**Mus musculus Ano1 (Anoctamin-1) [Q8BHY3]**

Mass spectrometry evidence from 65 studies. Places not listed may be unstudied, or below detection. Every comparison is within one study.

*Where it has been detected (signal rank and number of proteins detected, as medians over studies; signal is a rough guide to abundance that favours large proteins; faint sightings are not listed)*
  pancreatic cancer cells: rank 500 of 7100 (1 study)
  mesangial cells: rank 350 of 3500 (1 study)
  kidney glomerulus: rank 1100 of 8800 (1 study)
  glomeruli: rank 1600 of 9700 (1 study)
  colon epithelium (Mus musculus with Citrobacter rodentium): rank 1500 of 6300 (1 study)
  pancreas: rank 1800 of 7900 (1 study)
  submandibular gland: rank 1400 of 3900 (1 study)
  colon epithelial cells: rank 1800 of 5800 (4 studies, 1100 to 2000)
  ML-1 cells: rank 2000 of 7000 (1 study)
  cerebral microvessels: rank 1200 of 2300 (1 study)
  sperm: rank 1800 of 4200 (3 studies, 1700 to 2400)
  small cell lung cancer cells: rank 2200 of 5700 (1 study)
  colon: rank 2600 of 7500 (3 studies, 2200 to 5300)
  E0771 cells: rank 2400 of 6000 (1 study)
  sublingual gland: rank 2000 of 3900 (1 study)
  KP-1 cells: rank 2000 of 3600 (1 study)
  glomerulus: rank 2400 of 5100 (4 studies, 1000 to 2700)
  lung: rank 2900 of 6800 (8 studies, middle half 2400 to 3200)
  brown adipose tissue: rank 2800 of 6300 (2 studies, 1400 to 4300)
  iKras PDAC cells: rank 2600 of 5100 (1 study)
  AML12 cells: rank 2400 of 4100 (3 studies, 2100 to 3800)
  distal colon: rank 2900 of 6000 (1 study)
  KPK cells: rank 2300 of 3700 (1 study)
  thoracic aorta: rank 3600 of 7900 (1 study)
  colon (Mus musculus with Citrobacter rodentium): rank 2900 of 4700 (1 study)
  forebrain: rank 3700 of 7600 (1 study)
  intestinal crypts: rank 2700 of 4100 (1 study)
  brain endothelial cells: rank 3600 of 6400 (2 studies, 3600 to 3700)
  visceral adipose tissue: rank 4400 of 8700 (1 study)
  testis: rank 4500 of 8900 (2 studies, 4300 to 4600)
  ovary: rank 4300 of 7900 (1 study)
  subcutaneous adipose tissue: rank 4500 of 8700 (1 study)
  kidney: rank 4100 of 6800 (1 study)
  large intestine: rank 4400 of 7300 (1 study)
  MH22a cells: rank 4200 of 6300 (1 study)
  embryonic fibroblasts: rank 4700 of 7700 (3 studies, 1900 to 6300)
  stomach: rank 5400 of 8000 (2 studies, 5100 to 5700)

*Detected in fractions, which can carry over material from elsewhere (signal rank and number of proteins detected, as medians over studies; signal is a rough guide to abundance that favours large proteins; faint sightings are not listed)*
  lung, extracellular vesicles: rank 600 of 2600 (1 study)
  E0771 LM2 cells, plasma membrane: rank 740 of 3300 (1 study)
  iKras PDAC cells, RNA-bound proteins (OOPS interface): rank 650 of 2200 (1 study)

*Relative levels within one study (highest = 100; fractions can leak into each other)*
  mesangial cells 100, podocytes 1, glomerular endothelial cells 1
  fractions of 4T1 cells: blebbisomes 100, 2800 g pellet 99, large extracellular vesicles 75, motile vesicles 66, down to small extracellular vesicles 42

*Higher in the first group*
  whole aorta of Srf-floxed mice treated with tamoxifen | smooth muscle Srf knockout vs Cre-negative control | 2.5-fold (n=6)
  whole aorta of Srf-floxed mice treated with tamoxifen | smooth muscle Srf knockout vs Cre-negative control, both infused with angiotensin II | 2.7-fold (n=6)
  mouse embryonic fibroblasts and early iPSC colonies during reprogramming with Yamanaka factors | day 3 vs day 0 of reprogramming, CYLD-deficient | 1.9-fold (n=3)
  mouse EPP2 pancreatic cancer cells with doxycycline-induced Cas9 | 50 nM rapamycin (40 h) vs DMSO in Ctu1 knockout cells | 1.6-fold (n=5)
  pancreas of mice | cerulein-induced acute pancreatitis vs sham | 1.6-fold (n=6)

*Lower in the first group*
  membrane fraction of bone marrow cells from INR leukemic mice co-cultured with bone marrow endothelial cells | Compound 27 Elovl1 inhibitor (7 days) vs vehicle | quantified only in 7 d vehicle (n=3)
  EpCAM+ colonic epithelial cells sorted from distal colon of C57BL/6 mice | wild-type C. rodentium-attached cells (6 dpi) vs uninfected | 2.2-fold (n=3)
  EpCAM+ colonic epithelial cells sorted from distal colon of C57BL/6 mice | CRM12 C. rodentium-attached cells (6 dpi) vs uninfected | 1.6-fold (n=3)
  distal colon of mice | treated vs untreated | 3.2-fold (n=8)
  intestinal epithelial cells isolated from the colon of mice | wild-type Citrobacter rodentium infection vs uninfected | 3.3-fold (n=2)
  mouse kidney medullary (KM) cells | ethanol vs untreated, in Bbs4 knockout cells | quantified only in Bbs4 KO untreated (n=3)
  mouse MH22a hepatoma cells | tirapazamine-resistant subline (kept in 5 µM tirapazamine) vs parental line | 1.5-fold (n=3)

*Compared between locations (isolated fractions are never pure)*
  extracellular vesicles from mouse 4T1 breast cancer cells | MoVes vs small EVs | 1.7-fold higher (n=3)
  Mus musculus nuclear extract | lung vs liver, ZT10 | quantified only in Lung ZT10 (n=3)
  Mus musculus | mesangial cells vs endothelial cells | 650-fold higher (n=5)

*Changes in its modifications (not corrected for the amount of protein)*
  S106 phosphorylation (Q8BHY3): ULK1/ULK2 double knockout mouse embryonic fibroblasts | human ULK1 re-expression vs vector control, both starved in HBSS | 2.7-fold higher (n=5)
  S221 phosphorylation (Q8BHY3): mouse NMuMG mammary epithelial cells stably expressing the indicated construct | Fgfr2 lacking exon 18 overexpression vs GFP | quantified only in GFP control (n=4)
  S466 phosphorylation (Q8BHY3): mouse NMuMG mammary epithelial cells stably expressing the indicated construct | Fgfr2 lacking exon 18 overexpression vs GFP | 1.7-fold higher (n=4)
  S466 phosphorylation (Q8BHY3): mouse NMuMG mammary epithelial cells stably expressing the indicated construct | Fgfr2 lacking exon 18 vs full-length Fgfr2 | 1.9-fold higher (n=4)
  S94 phosphorylation (Q8BHY3): mouse NMuMG mammary epithelial cells stably expressing the indicated construct | Fgfr2 lacking exon 18 fused to Bicc1 vs full-length Fgfr2 fused to Bicc1 | 1.7-fold lower (n=3)
  Y7 phosphotyrosine (Q8BHY3): mouse NMuMG mammary epithelial cells stably expressing the indicated construct | Fgfr2 lacking exon 18 vs full-length Fgfr2 | 1.6-fold higher (n=3)
  Y955 phosphotyrosine (Q8BHY3): mouse NMuMG mammary epithelial cells stably expressing the indicated construct | Fgfr2 lacking exon 18 vs full-length Fgfr2 | 2.5-fold higher (n=3)